Title: unc-94 (Tropomodulin) in Caenorhabditis elegans

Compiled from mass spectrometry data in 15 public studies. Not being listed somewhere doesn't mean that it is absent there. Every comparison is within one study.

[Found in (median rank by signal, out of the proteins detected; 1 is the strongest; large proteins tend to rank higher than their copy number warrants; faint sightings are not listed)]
• young adult: no. 2100 of 5200 (2 studies, 1800 to 2500)
• whole organism: no. 2300 of 4800 (4 studies, 2100 to 2900)
• gravid adult: no. 2100 of 3400 (1 study)
• whole body: no. 2700 of 5200 (5 studies, 2400 to 3000)
• L4 larva: no. 3200 of 6000 (1 study)
• whole animal: no. 3800 of 6000 (1 study)

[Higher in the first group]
• whole adult C. elegans worms | daf-2(e1370) vs wild type, both at day 15 of adulthood | 1.7x (n=4)

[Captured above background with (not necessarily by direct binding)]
• streptavidin pull-downs of biotinylated proteins from whole Caenorhabditis elegans animals | DAF-16::TurboID pull-down vs control line pull-down, wild-type background | quantified only in DAF-16 wild type (n=3)
• TurboID proximity-labelling pull-downs from adult Caenorhabditis elegans | TurboID::PRG-1 pull-down vs TurboID::PIE-1 3'UTR control | 6.5x (n=3)